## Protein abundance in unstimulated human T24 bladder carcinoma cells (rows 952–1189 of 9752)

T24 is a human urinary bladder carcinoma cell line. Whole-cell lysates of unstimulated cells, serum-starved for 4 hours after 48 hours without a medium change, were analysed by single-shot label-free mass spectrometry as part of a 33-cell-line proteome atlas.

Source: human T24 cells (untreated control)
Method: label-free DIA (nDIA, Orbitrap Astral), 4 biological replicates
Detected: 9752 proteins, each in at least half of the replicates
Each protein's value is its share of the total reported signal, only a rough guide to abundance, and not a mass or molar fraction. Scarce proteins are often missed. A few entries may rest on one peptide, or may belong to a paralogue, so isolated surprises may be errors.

952. Superoxide dismutase [Mn], mitochondrial (SOD2)  0.02%
953. Multifunctional protein CAD (CAD)  0.02%
954. RNA-binding protein 4 (RBM4)  0.02%
955. Serine/threonine-protein kinase 24 (STK24)  0.02%
956. 28S rRNA (cytosine(4447)-C(5))-methyltransferase (NOP2)  0.02%
957. MICOS complex subunit MIC19 (CHCHD3)  0.02%
958. Eukaryotic translation initiation factor 3 subunit F (EIF3F)  0.02%
959. UMP-CMP kinase (CMPK1)  0.02%
960. ATP synthase F(0) complex subunit k, mitochondrial (ATP5MK)  0.02%
961. Purine nucleoside phosphorylase (PNP)  0.02%
962. Ras-related protein Rab-5C (RAB5C)  0.02%
963. NEDD8-conjugating enzyme Ubc12 (UBE2M)  0.02%
964. Cytochrome c oxidase subunit 5A, mitochondrial (COX5A)  0.02%
965. RNA-binding protein 8A (RBM8A)  0.02%
966. Catenin delta-1 (CTNND1)  0.02%
967. UDP-N-acetylhexosamine pyrophosphorylase (UAP1)  0.02%
968. DnaJ homolog subfamily B member 1 (DNAJB1)  0.019%
969. Ubiquitin carboxyl-terminal hydrolase 10 (USP10)  0.019%
970. Annexin A7 (ANXA7)  0.019%
971. Regulation of nuclear pre-mRNA domain-containing protein 1B (RPRD1B)  0.019%
972. Interferon-induced transmembrane protein 3 (IFITM3)  0.019%
973. Exportin-1 (XPO1)  0.019%
974. CTP synthase 1 (CTPS1)  0.019%
975. Catenin beta-1 (CTNNB1)  0.019%
976. ATP-binding cassette sub-family F member 1 (ABCF1)  0.019%
977. Paraspeckle component 1 (PSPC1)  0.019%
978. Amidophosphoribosyltransferase (PPAT)  0.019%
979. Glutathione synthetase (GSS)  0.019%
980. 6-phosphogluconolactonase (PGLS)  0.019%
981. Proteasomal ubiquitin receptor ADRM1 (ADRM1)  0.019%
982. Lysosomal protective protein (CTSA)  0.019%
983. Mitochondrial 2-oxoglutarate/malate carrier protein (SLC25A11)  0.019%
984. Protein C10 (C12orf57)  0.019%
985. DNA replication licensing factor MCM6 (MCM6)  0.019%
986. U5 small nuclear ribonucleoprotein 200 kDa helicase (SNRNP200)  0.019%
987. Chromodomain-helicase-DNA-binding protein 4 (CHD4)  0.019%
988. Importin-9 (IPO9)  0.019%
989. Electron transfer flavoprotein subunit beta (ETFB)  0.019%
990. 26S proteasome non-ATPase regulatory subunit 4 (PSMD4)  0.019%
991. Aldo-keto reductase family 1 member A1 (AKR1A1)  0.019%
992. Coatomer subunit gamma-1 (COPG1)  0.019%
993. Succinate dehydrogenase [ubiquinone] flavoprotein subunit, mitochondrial (SDHA)  0.019%
994. Actin-related protein 2/3 complex subunit 5 (ARPC5)  0.019%
995. Peptidyl-prolyl cis-trans isomerase FKBP10 (FKBP10)  0.019%
996. Na(+)/H(+) exchange regulatory cofactor NHE-RF1 (NHERF1)  0.019%
997. N-acetyl-D-glucosamine kinase (NAGK)  0.019%
998. Myosin-11 (MYH11)  0.019%
999. Large neutral amino acids transporter small subunit 1 (SLC7A5)  0.019%
1000. Transmembrane protein 43 (TMEM43)  0.019%
1001. Sorting nexin-1 (SNX1)  0.019%
1002. Phosphoribosylformylglycinamidine synthase (PFAS)  0.019%
1003. NEDD4-binding protein 1 (N4BP1)  0.019%
1004. Structural maintenance of chromosomes protein 2 (SMC2)  0.019%
1005. Monocarboxylate transporter 4 (SLC16A3)  0.019%
1006. Signal recognition particle subunit SRP72 (SRP72)  0.019%
1007. Cullin-associated NEDD8-dissociated protein 2 (CAND2)  0.019%
1008. Eukaryotic translation initiation factor 2 subunit 2 (EIF2S2)  0.019%
1009. 4-trimethylaminobutyraldehyde dehydrogenase (ALDH9A1)  0.019%
1010. Serine/threonine-protein phosphatase PGAM5, mitochondrial (PGAM5)  0.019%
1011. RNA-binding protein RO60 (RO60)  0.019%
1012. Programmed cell death protein 5 (PDCD5)  0.019%
1013. Dihydrolipoyl dehydrogenase, mitochondrial (DLD)  0.019%
1014. Mitochondrial adenyl nucleotide antiporter SLC25A24 (SLC25A24)  0.019%
1015. Probable rRNA-processing protein EBP2 (EBNA1BP2)  0.019%
1016. Glycylpeptide N-tetradecanoyltransferase 1 (NMT1)  0.019%
1017. Band 4.1-like protein 2 (EPB41L2)  0.019%
1018. Sideroflexin-1 (SFXN1)  0.018%
1019. AP-2 complex subunit beta (AP2B1)  0.018%
1020. Delta(14)-sterol reductase LBR (LBR)  0.018%
1021. Reticulon-3 (RTN3)  0.018%
1022. Ubiquitin recognition factor in ER-associated degradation protein 1 (UFD1)  0.018%
1023. Apoptosis regulator BAX (BAX)  0.018%
1024. Ribose-phosphate pyrophosphokinase 1 (PRPS1)  0.018%
1025. Eukaryotic translation initiation factor 3 subunit E (EIF3E)  0.018%
1026. Serine/threonine-protein kinase PAK 2 (PAK2)  0.018%
1027. Acylamino-acid-releasing enzyme (APEH)  0.018%
1028. 5'-nucleotidase (NT5E)  0.018%
1029. Spectrin beta chain, non-erythrocytic 1 (SPTBN1)  0.018%
1030. Protein arginine N-methyltransferase 8 (PRMT8)  0.018%
1031. Myb-binding protein 1A (MYBBP1A)  0.018%
1032. Endoplasmic reticulum resident protein 44 (ERP44)  0.018%
1033. Mothers against decapentaplegic homolog 9 (SMAD9)  0.018%
1034. Platelet-activating factor acetylhydrolase IB subunit beta (PAFAH1B1)  0.018%
1035. Protein FAM50A (FAM50A)  0.018%
1036. Dynein light chain 1, cytoplasmic (DYNLL1)  0.018%
1037. Cytoplasmic dynein 1 intermediate chain 2 (DYNC1I2)  0.018%
1038. Protein phosphatase 1 regulatory subunit 12A (PPP1R12A)  0.018%
1039. Dihydrolipoyllysine-residue acetyltransferase component of pyruvate dehydrogenase complex, mitochondrial (DLAT)  0.018%
1040. Aspartyl/asparaginyl beta-hydroxylase (ASPH)  0.018%
1041. Casein kinase II subunit beta (CSNK2B)  0.018%
1042. Nicastrin (NCSTN)  0.018%
1043. Copine-5 (CPNE5)  0.018%
1044. Interferon-induced, double-stranded RNA-activated protein kinase (EIF2AK2)  0.018%
1045. Beta-hexosaminidase subunit beta (HEXB)  0.018%
1046. Mitochondrial import inner membrane translocase subunit TIM44 (TIMM44)  0.018%
1047. Thyroid hormone receptor-associated protein 3 (THRAP3)  0.018%
1048. NADH dehydrogenase [ubiquinone] iron-sulfur protein 8, mitochondrial (NDUFS8)  0.018%
1049. C-Jun-amino-terminal kinase-interacting protein 3 (MAPK8IP3)  0.018%
1050. Aflatoxin B1 aldehyde reductase member 2 (AKR7A2)  0.018%
1051. Drebrin-like protein (DBNL)  0.018%
1052. Tropomodulin-3 (TMOD3)  0.018%
1053. DNA replication licensing factor MCM4 (MCM4)  0.018%
1054. H/ACA ribonucleoprotein complex subunit DKC1 (DKC1)  0.017%
1055. General vesicular transport factor p115 (USO1)  0.017%
1056. Host cell factor 1 (HCFC1)  0.017%
1057. Unconventional myosin-Ib (MYO1B)  0.017%
1058. 26S proteasome non-ATPase regulatory subunit 5 (PSMD5)  0.017%
1059. Coatomer subunit gamma-2 (COPG2)  0.017%
1060. AP-3 complex subunit beta-1 (AP3B1)  0.017%
1061. Serrate RNA effector molecule homolog (SRRT)  0.017%
1062. Actin-like protein 6B (ACTL6B)  0.017%
1063. Probable ATP-dependent RNA helicase DDX27 (DDX27)  0.017%
1064. Ephrin type-A receptor 7 (EPHA7)  0.017%
1065. Ataxin-10 (ATXN10)  0.017%
1066. Signal peptidase complex subunit 2 (SPCS2)  0.017%
1067. Signal peptidase complex catalytic subunit SEC11A (SEC11A)  0.017%
1068. Protein FAM124A (FAM124A)  0.017%
1069. Exosome complex component RRP40 (EXOSC3)  0.017%
1070. Small ribosomal subunit protein uS7m (MRPS7)  0.017%
1071. Pachytene checkpoint protein 2 homolog (TRIP13)  0.017%
1072. Telomerase RNA component interacting RNase (TRIR)  0.017%
1073. Cyclic AMP-responsive element-binding protein 1 (CREB1)  0.017%
1074. Delta(24)-sterol reductase (DHCR24)  0.017%
1075. Sorbitol dehydrogenase (SORD)  0.017%
1076. Aconitate hydratase, mitochondrial (ACO2)  0.017%
1077. DNA replication licensing factor MCM5 (MCM5)  0.017%
1078. Annexin A4 (ANXA4)  0.017%
1079. Trifunctional enzyme subunit alpha, mitochondrial (HADHA)  0.017%
1080. MARCKS-related protein (MARCKSL1)  0.017%
1081. Serine/threonine-protein phosphatase PP1-gamma catalytic subunit (PPP1CC)  0.017%
1082. Dolichyl-diphosphooligosaccharide--protein glycosyltransferase subunit TMEM258 (TMEM258)  0.017%
1083. AH receptor-interacting protein (AIP)  0.017%
1084. Protein-L-isoaspartate(D-aspartate) O-methyltransferase (PCMT1)  0.017%
1085. Glutathione S-transferase 3, mitochondrial (MGST3)  0.017%
1086. AP-1 complex subunit gamma-1 (AP1G1)  0.017%
1087. Polyglutamine-binding protein 1 (PQBP1)  0.017%
1088. Protein CDV3 homolog (CDV3)  0.017%
1089. Methylosome protein WDR77 (WDR77)  0.017%
1090. Phosphatidylinositol 4-kinase alpha (PI4KA)  0.017%
1091. Fatty acid CoA ligase Acsl3 (ACSL3)  0.017%
1092. Putative ribosomal protein eS10-like (RPS10P5)  0.017%
1093. Guanine nucleotide-binding protein-like 3 (GNL3)  0.017%
1094. Vesicle-trafficking protein SEC22b (SEC22B)  0.017%
1095. Replication factor C subunit 2 (RFC2)  0.017%
1096. RNA-binding protein FXR2 (FXR2)  0.017%
1097. Stalled ribosome sensor GCN1 (GCN1)  0.017%
1098. Mitochondrial-processing peptidase subunit beta (PMPCB)  0.017%
1099. Ras-related protein Rab-35 (RAB35)  0.017%
1100. Serpin B8 (SERPINB8)  0.017%
1101. Cleavage stimulation factor subunit 2 (CSTF2)  0.017%
1102. Leucine-rich repeat-containing protein 47 (LRRC47)  0.017%
1103. Peptidyl-prolyl cis-trans isomerase NIMA-interacting 4 (PIN4)  0.017%
1104. C-terminal-binding protein 2 (CTBP2)  0.017%
1105. Pyruvate dehydrogenase E1 component subunit beta, mitochondrial (PDHB)  0.017%
1106. eIF5-mimic protein 1 (BZW2)  0.016%
1107. Tyrosine-protein kinase Yes (YES1)  0.016%
1108. Twinfilin-2 (TWF2)  0.016%
1109. Endoplasmic reticulum-Golgi intermediate compartment protein 1 (ERGIC1)  0.016%
1110. Small ribosomal subunit protein mS34 (MRPS34)  0.016%
1111. Epoxide hydrolase 1 (EPHX1)  0.016%
1112. Elongin-C (ELOC)  0.016%
1113. Serine/threonine-protein phosphatase 2A 55 kDa regulatory subunit B alpha isoform (PPP2R2A)  0.016%
1114. Translocon-associated protein subunit alpha (SSR1)  0.016%
1115. High mobility group protein HMGI-C (HMGA2)  0.016%
1116. Ubiquitin-fold modifier 1 (UFM1)  0.016%
1117. Dolichol-phosphate mannosyltransferase subunit 3 (DPM3)  0.016%
1118. Ribosome maturation protein SBDS (SBDS)  0.016%
1119. Multifunctional procollagen lysine hydroxylase and glycosyltransferase LH3 (PLOD3)  0.016%
1120. Transcription elongation factor A protein 1 (TCEA1)  0.016%
1121. Pinin (PNN)  0.016%
1122. DnaJ homolog subfamily A member 2 (DNAJA2)  0.016%
1123. V-type proton ATPase catalytic subunit A (ATP6V1A)  0.016%
1124. Splicing factor U2AF 35 kDa subunit (U2AF1)  0.016%
1125. Histone-binding protein RBBP7 (RBBP7)  0.016%
1126. Solute carrier family 35 member E3 (SLC35E3)  0.016%
1127. Persulfide dioxygenase ETHE1, mitochondrial (ETHE1)  0.016%
1128. Putative cytochrome b-c1 complex subunit Rieske-like protein 1 (UQCRFS1P1)  0.016%
1129. ATP-dependent 6-phosphofructokinase, muscle type (PFKM)  0.016%
1130. Protein kinase C and casein kinase substrate in neurons protein 2 (PACSIN2)  0.016%
1131. NADPH:adrenodoxin oxidoreductase, mitochondrial (FDXR)  0.016%
1132. Bifunctional 3'-phosphoadenosine 5'-phosphosulfate synthase 1 (PAPSS1)  0.016%
1133. Succinate--CoA ligase [ADP/GDP-forming] subunit alpha, mitochondrial (SUCLG1)  0.016%
1134. Exosome complex component RRP41 (EXOSC4)  0.016%
1135. Myotrophin (MTPN)  0.016%
1136. Tubulin--tyrosine ligase-like protein 12 (TTLL12)  0.016%
1137. Integrin alpha-2 (ITGA2)  0.016%
1138. ATP-binding cassette sub-family E member 1 (ABCE1)  0.016%
1139. Endoplasmic reticulum aminopeptidase 1 (ERAP1)  0.016%
1140. Structural maintenance of chromosomes protein 4 (SMC4)  0.016%
1141. tRNA methyltransferase 10 homolog C (TRMT10C)  0.016%
1142. Inositol monophosphatase 1 (IMPA1)  0.016%
1143. Ras-related protein Rab-18 (RAB18)  0.016%
1144. Aminopeptidase B (RNPEP)  0.016%
1145. Serglycin (SRGN)  0.016%
1146. Constitutive coactivator of PPAR-gamma-like protein 1 (FAM120A)  0.016%
1147. Phenylalanine--tRNA ligase alpha subunit (FARSA)  0.016%
1148. Procollagen galactosyltransferase 1 (COLGALT1)  0.016%
1149. Nuclear cap-binding protein subunit 1 (NCBP1)  0.016%
1150. Thioredoxin domain-containing protein 17 (TXNDC17)  0.016%
1151. Protein PRRC2C (PRRC2C)  0.016%
1152. Signal recognition particle subunit SRP54 (SRP54)  0.016%
1153. Phosphatidylinositol transfer protein beta isoform (PITPNB)  0.016%
1154. ADP-ribosylation factor 5 (ARF5)  0.016%
1155. 26S proteasome non-ATPase regulatory subunit 13 (PSMD13)  0.016%
1156. GTPase NRas (NRAS)  0.016%
1157. Annexin A8-like protein 1 (ANXA8L1)  0.016%
1158. Ribosome biogenesis protein BRX1 homolog (BRIX1)  0.016%
1159. PC4 and SFRS1-interacting protein (PSIP1)  0.016%
1160. Cytoplasmic dynein 1 light intermediate chain 2 (DYNC1LI2)  0.016%
1161. Integrin alpha-6 (ITGA6)  0.016%
1162. Sodium bicarbonate cotransporter 3 (SLC4A7)  0.016%
1163. Eukaryotic translation initiation factor 3 subunit M (EIF3M)  0.016%
1164. Pyrroline-5-carboxylate reductase 1, mitochondrial (PYCR1)  0.016%
1165. Eukaryotic translation initiation factor 4E (EIF4E)  0.016%
1166. Aspartyl aminopeptidase (DNPEP)  0.016%
1167. Vacuolar protein sorting-associated protein 29 (VPS29)  0.016%
1168. Cytochrome c oxidase subunit 6C (COX6C)  0.016%
1169. RNA cytosine C(5)-methyltransferase NSUN2 (NSUN2)  0.016%
1170. Ubiquilin-1 (UBQLN1)  0.016%
1171. Cysteine--tRNA ligase, cytoplasmic (CARS1)  0.015%
1172. Medium-chain specific acyl-CoA dehydrogenase, mitochondrial (ACADM)  0.015%
1173. Ragulator complex protein LAMTOR1 (LAMTOR1)  0.015%
1174. Protein diaphanous homolog 1 (DIAPH1)  0.015%
1175. RNA-binding protein with serine-rich domain 1 (RNPS1)  0.015%
1176. Programmed cell death protein 10 (PDCD10)  0.015%
1177. Ras-related protein Rab-21 (RAB21)  0.015%
1178. Dihydropteridine reductase (QDPR)  0.015%
1179. Phosphoglucomutase-1 (PGM1)  0.015%
1180. Alpha-taxilin (TXLNA)  0.015%
1181. DnaJ homolog subfamily C member 8 (DNAJC8)  0.015%
1182. Erlin-2 (ERLIN2)  0.015%
1183. Cullin-4B (CUL4B)  0.015%
1184. Programmed cell death protein 4 (PDCD4)  0.015%
1185. CXXC motif containing zinc binding protein (CZIB)  0.015%
1186. Small ubiquitin-related modifier 1 (SUMO1)  0.015%
1187. Large proline-rich protein BAG6 (BAG6)  0.015%
1188. Parathymosin (PTMS)  0.015%
1189. Cytochrome b-c1 complex subunit 7 (UQCRB)  0.015%